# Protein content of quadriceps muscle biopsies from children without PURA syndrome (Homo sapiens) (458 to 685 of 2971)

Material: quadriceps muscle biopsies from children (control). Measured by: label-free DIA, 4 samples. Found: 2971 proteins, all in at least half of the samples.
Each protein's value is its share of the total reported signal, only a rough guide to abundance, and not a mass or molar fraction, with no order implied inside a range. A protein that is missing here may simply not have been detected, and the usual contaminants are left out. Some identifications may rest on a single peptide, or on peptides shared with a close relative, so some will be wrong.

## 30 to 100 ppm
- A1BG, Alpha-1B-glycoprotein
- ACADS, Short-chain specific acyl-CoA dehydrogenase, mitochondrial
- ACOT13, Acyl-coenzyme A thioesterase 13
- ACTN4, Alpha-actinin-4
- ADPRHL1, Inactive ADP-ribosyltransferase ARH2
- AHCY, Adenosylhomocysteinase
- AHCYL1, S-adenosylhomocysteine hydrolase-like protein 1
- AHSG, Alpha-2-HS-glycoprotein
- AK2, Adenylate kinase 2, mitochondrial
- ALDH1A1, Aldehyde dehydrogenase 1A1
- ALDH3A2, Aldehyde dehydrogenase family 3 member A2
- ALDH6A1, Methylmalonate-semialdehyde/malonate-semialdehyde dehydrogenase [acylating], mitochondrial
- ALDH9A1, 4-trimethylaminobutyraldehyde dehydrogenase
- ANKRD2, Ankyrin repeat domain-containing protein 2
- ANKZF1, tRNA endonuclease ANKZF1
- ANXA1, Annexin A1
- ANXA7, Annexin A7
- AOC3, Amine oxidase [copper-containing] 3
- APOOL, MICOS complex subunit MIC27
- ARF3/ARF1, ADP-ribosylation factor 3
- ARHGAP10, Rho GTPase-activating protein 10
- ART3, Ecto-ADP-ribosyltransferase 3
- ASS1, Argininosuccinate synthase
- ATP1A1, Sodium/potassium-transporting ATPase subunit alpha-1
- BANF1, Barrier-to-autointegration factor
- BGN, Biglycan
- BSG, Basigin
- BZW2, eIF5-mimic protein 1
- CACNA1S, Voltage-dependent L-type calcium channel subunit alpha-1S
- CACNA2D1, Voltage-dependent calcium channel subunit alpha-2/delta-1
- CACNG1, Voltage-dependent calcium channel gamma-1 subunit
- CAMK2A, Calcium/calmodulin-dependent protein kinase type II subunit alpha
- CAPZA1, F-actin-capping protein subunit alpha-1
- CAT, Catalase
- CCT7, T-complex protein 1 subunit eta
- CHCHD2, Coiled-coil-helix-coiled-coil-helix domain-containing protein 2
- CKAP4, Cytoskeleton-associated protein 4
- COBL, Protein cordon-bleu
- COL5A1, Collagen alpha-1(V) chain
- COL5A3, Collagen alpha-3(V) chain
- COL6A6, Collagen alpha-6(VI) chain
- COQ10A, Coenzyme Q-binding protein COQ10 homolog A, mitochondrial
- COQ9, Ubiquinone biosynthesis protein COQ9, mitochondrial
- COX5A, Cytochrome c oxidase subunit 5A, mitochondrial
- COX7A2, Cytochrome c oxidase subunit 7A2, mitochondrial
- CRIP2, Cysteine-rich protein 2
- CRYM, Ketimine reductase mu-crystallin
- CSTB, Cystatin-B
- CTSD, Cathepsin D
- CUTA, Protein CutA
- DBI, Acyl-CoA-binding protein
- DBP/HLF, D site-binding protein
- DCXR, L-xylulose reductase
- DDB1, DNA damage-binding protein 1
- DHRS7, Dehydrogenase/reductase SDR family member 7
- DNAJB4, DnaJ homolog subfamily B member 4
- DPYSL3, Dihydropyrimidinase-related protein 3
- DUSP3, Dual specificity protein phosphatase 3
- EEF1B2, Elongation factor 1-beta
- EEF1D, Elongation factor 1-delta
- EIF4A1, Eukaryotic initiation factor 4A-I
- EIF4B, Eukaryotic translation initiation factor 4B
- EIF5A, Eukaryotic translation initiation factor 5A-1
- ETFDH, Electron transfer flavoprotein-ubiquinone oxidoreductase, mitochondrial
- FABP5, Fatty acid-binding protein 5
- FAM162A, Protein FAM162A
- FITM1, Fat storage-inducing transmembrane protein 1
- FN1, Fibronectin
- FTH1, Ferritin heavy chain
- FUNDC2, FUN14 domain-containing protein 2
- GAMT, Guanidinoacetate N-methyltransferase
- GBE1, 1,4-alpha-glucan-branching enzyme
- GC, Vitamin D-binding protein
- GLRX, Glutaredoxin-1
- GNB2, Guanine nucleotide-binding protein G(I)/G(S)/G(T) subunit beta-2
- GPT, Alanine aminotransferase 1
- GRHPR, Glyoxylate reductase/hydroxypyruvate reductase
- GSTM3, Glutathione S-transferase Mu 3
- GUCY1B1, Guanylate cyclase soluble subunit beta-1
- HAGH, Hydroxyacylglutathione hydrolase, mitochondrial
- HIBADH, 3-hydroxyisobutyrate dehydrogenase, mitochondrial
- HK1, Hexokinase-1
- HMGB1, High mobility group protein B1
- HNRNPD, Heterogeneous nuclear ribonucleoprotein D0
- HNRNPK, Heterogeneous nuclear ribonucleoprotein K
- HNRNPU, Heterogeneous nuclear ribonucleoprotein U
- HSP90B1, Endoplasmin
- HSPB8, Heat shock protein beta-8
- IGHA1, Immunoglobulin heavy constant alpha 1
- IGKV3-15, Immunoglobulin kappa variable 3-15
- JPH1, Junctophilin-1
- JPH2, Junctophilin-2
- JSRP1, Junctional sarcoplasmic reticulum protein 1
- KPNA3, Importin subunit alpha-4
- LANCL1, Glutathione S-transferase LANCL1
- LMNB2, Lamin-B2
- LRBA, Lipopolysaccharide-responsive and beige-like anchor protein
- LRPPRC, Leucine-rich PPR motif-containing protein, mitochondrial
- LRRC20, Leucine-rich repeat-containing protein 20
- LYPLA1, Acyl-protein thioesterase 1
- MAOB, Amine oxidase [flavin-containing] B
- MCU, Calcium uniporter protein, mitochondrial
- ME1, NADP-dependent malic enzyme
- MFAP4, Microfibril-associated glycoprotein 4
- MRTO4, mRNA turnover protein 4 homolog
- MSN, Moesin
- MT-ND1, NADH-ubiquinone oxidoreductase chain 1
- MTCH2, Mitochondrial carrier homolog 2
- MTHFD1, C-1-tetrahydrofolate synthase, cytoplasmic
- MUSTN1, Musculoskeletal embryonic nuclear protein 1
- MYH11, Myosin-11
- MYH9, Myosin-9
- MYL9, Myosin regulatory light polypeptide 9
- MYPN, Myopalladin
- NDRG2, Protein NDRG2
- NDUFA6, NADH dehydrogenase [ubiquinone] 1 alpha subcomplex subunit 6
- NDUFA8, NADH dehydrogenase [ubiquinone] 1 alpha subcomplex subunit 8
- NDUFB5, NADH dehydrogenase [ubiquinone] 1 beta subcomplex subunit 5, mitochondrial
- NDUFB8, NADH dehydrogenase [ubiquinone] 1 beta subcomplex subunit 8, mitochondrial
- NDUFC2, NADH dehydrogenase [ubiquinone] 1 subunit C2
- NDUFS8, NADH dehydrogenase [ubiquinone] iron-sulfur protein 8, mitochondrial
- NID2, Nidogen-2
- NUTF2, Nuclear transport factor 2
- ORM1, Alpha-1-acid glycoprotein 1
- PA2G4, Proliferation-associated protein 2G4
- PBXIP1, Pre-B-cell leukemia transcription factor-interacting protein 1
- PCBD1, Pterin-4-alpha-carbinolamine dehydratase
- PCBD2, Pterin-4-alpha-carbinolamine dehydratase 2
- PCBP1, Poly(rC)-binding protein 1
- PCBP2, Poly(rC)-binding protein 2
- PCMT1, Protein-L-isoaspartate(D-aspartate) O-methyltransferase
- PGM5, Phosphoglucomutase-like protein 5
- PGRMC2, Membrane-associated progesterone receptor component 2
- PHKA1, Phosphorylase b kinase regulatory subunit alpha, skeletal muscle isoform
- PHKG1, Phosphorylase b kinase gamma catalytic chain, skeletal muscle/heart isoform
- PHPT1, 14 kDa phosphohistidine phosphatase
- PPIF, Peptidyl-prolyl cis-trans isomerase F, mitochondrial
- PPP1CA, Serine/threonine-protein phosphatase PP1-alpha catalytic subunit
- PPP2CB, Serine/threonine-protein phosphatase 2A catalytic subunit beta isoform
- PPP2R1A, Serine/threonine-protein phosphatase 2A 65 kDa regulatory subunit A alpha isoform
- PPP3CA, Protein phosphatase 3 catalytic subunit alpha
- PSMA1, Proteasome subunit alpha type-1
- PSMA3, Proteasome subunit alpha type-3
- PSMA4, Proteasome subunit alpha type-4
- PSMA6, Proteasome subunit alpha type-6
- PSMA7, Proteasome subunit alpha type-7
- PSMB2, Proteasome subunit beta type-2
- PSMB3, Proteasome subunit beta type-3
- PSMB5, Proteasome subunit beta type-5
- PSMB6, Proteasome subunit beta type-6
- PSME1, Proteasome activator complex subunit 1
- PSME3, Proteasome activator complex subunit 3
- PTGR2, Prostaglandin reductase 2
- RAB1A, Ras-related protein Rab-1A
- RAB5A, Ras-related protein Rab-5A
- RAB7A, Ras-related protein Rab-7a
- RAC1, Ras-related C3 botulinum toxin substrate 1
- RAD23B, UV excision repair protein RAD23 homolog B
- RAP1A, Ras-related protein Rap-1A
- RHOA, Transforming protein RhoA
- RNH1, Ribonuclease inhibitor
- RPL10A, Large ribosomal subunit protein uL1
- RPL11, Large ribosomal subunit protein uL5
- RPL12, Large ribosomal subunit protein uL11
- RPL13, Large ribosomal subunit protein eL13
- RPL13A, Large ribosomal subunit protein uL13
- RPL15, Large ribosomal subunit protein eL15
- RPL17, Large ribosomal subunit protein uL22
- RPL19, Large ribosomal subunit protein eL19
- RPL22, Large ribosomal subunit protein eL22
- RPL26, Large ribosomal subunit protein uL24
- RPL27, Large ribosomal subunit protein eL27
- RPL27A, Large ribosomal subunit protein uL15
- RPL29, Large ribosomal subunit protein eL29
- RPL31, Large ribosomal subunit protein eL31
- RPL7A, Large ribosomal subunit protein eL8
- RPL8, Large ribosomal subunit protein uL2
- RPLP0, Large ribosomal subunit protein uL10
- RPS13, Small ribosomal subunit protein uS15
- RPS15A, Small ribosomal subunit protein uS8
- RPS16, Small ribosomal subunit protein uS9
- RPS18, Small ribosomal subunit protein uS13
- RPS25, Small ribosomal subunit protein eS25
- RPS26, Small ribosomal subunit protein eS26
- RPS3A, Small ribosomal subunit protein eS1
- RPS4X, Small ribosomal subunit protein eS4, X isoform
- RPS8, Small ribosomal subunit protein eS8
- RPSA, Small ribosomal subunit protein uS2
- SAMM50, Sorting and assembly machinery component 50 homolog
- SAR1B, Small COPII coat GTPase SAR1B
- SCCPDH, Saccharopine dehydrogenase-like oxidoreductase
- SGCB, Beta-sarcoglycan
- SGCD, Delta-sarcoglycan
- SGCG, Gamma-sarcoglycan
- SLC25A20, Mitochondrial carnitine/acylcarnitine carrier protein
- SLC4A1, Band 3 anion transport protein
- SPTAN1, Spectrin alpha chain, non-erythrocytic 1
- SPTB, Spectrin beta chain, erythrocytic
- SPTBN1, Spectrin beta chain, non-erythrocytic 1
- SRSF3, Serine/arginine-rich splicing factor 3
- SSPN, Sarcospan
- STAC3, SH3 and cysteine-rich domain-containing protein 3
- STAT5B, Signal transducer and activator of transcription 5B
- STIP1, Stress-induced-phosphoprotein 1
- SUB1, Activated RNA polymerase II transcriptional coactivator p15
- SUCLG1, Succinate--CoA ligase [ADP/GDP-forming] subunit alpha, mitochondrial
- SYNCRIP, Heterogeneous nuclear ribonucleoprotein Q
- SYNPO, Synaptopodin
- TAGLN, Transgelin
- TAGLN2, Transgelin-2
- TALDO1, Transaldolase
- TCP1, T-complex protein 1 subunit alpha
- TNNI3, Troponin I, cardiac muscle
- TRDN, Triadin
- TTR, Transthyretin
- TUBB2A, Tubulin beta-2A chain
- TXN, Thioredoxin
- TXNL1, Thioredoxin-like protein 1
- UBA1, Ubiquitin-like modifier-activating enzyme 1
- UBE2D1, Ubiquitin-conjugating enzyme E2 D1
- UBE2D2, Ubiquitin-conjugating enzyme E2 D2
- UBE2L3, Ubiquitin-conjugating enzyme E2 L3
- UBE2V2, Ubiquitin-conjugating enzyme E2 variant 2
- UNC45B, Protein unc-45 homolog B
- VTN, Vitronectin
- WNT10A, Protein Wnt-10a
- XIRP1, Xin actin-binding repeat-containing protein 1
- YBX1, Y-box-binding protein 1